RPTN, Repetin, Homo sapiens [Q6XPR3]

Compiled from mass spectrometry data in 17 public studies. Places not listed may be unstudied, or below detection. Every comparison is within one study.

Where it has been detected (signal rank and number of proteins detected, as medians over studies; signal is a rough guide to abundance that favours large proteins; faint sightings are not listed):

uterine fluid — #99 of 2400 (1 study)
tonsil — #250 of 5000 (1 study)
sweat — #230 of 920 (2 studies, 210 to 250)
gingiva — #390 of 1400 (1 study)
bronchial epithelial cells — #780 of 5500 (1 study)
saliva — #490 of 1200 (1 study)
bronchial epithelial cells (Homo sapiens with Severe acute respiratory syndrome-related coronavirus) — #1300 of 5400 (1 study)
organotypic epidermis — #1700 of 6700 (1 study)
dental plaque (microbial community with Homo sapiens) — #1100 of 2500 (1 study)
sputum — #1000 of 1900 (2 studies, 800 to 1200)
gingival crevicular fluid (Homo sapiens with microbial community) — #1300 of 2500 (1 study)
skin — #1900 of 4300 (2 studies, 1800 to 2000)
bronchial epithelial cells (Homo sapiens with Severe acute respiratory syndrome coronavirus 2) — #2300 of 5400 (1 study)
stratum corneum — #1900 of 3500 (1 study)
epidermis of skin equivalent — #2100 of 3700 (1 study)
esophagus — #3000 of 6000 (1 study)
skin organoid epidermis — #3900 of 7100 (1 study)
head and neck squamous cell carcinoma tumor — #4900 of 9200 (1 study)

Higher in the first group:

primary normal human bronchial epithelial cells (NHBE) grown in culture; DZNep vs vehicle, mock-infected: 2.8x (n=6)
primary normal human bronchial epithelial cells (NHBE) grown in culture; DZNep vs vehicle, SARS-CoV infected: 7.2x (n=6)
primary normal human bronchial epithelial cells (NHBE) grown in culture; DZNep vs vehicle, SARS-CoV-2 infected: 9.6x (n=6)

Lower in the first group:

primary normal human bronchial epithelial cells (NHBE) grown in culture; SARS-CoV-2 infection vs mock, both vehicle-treated: 6.7x (n=6)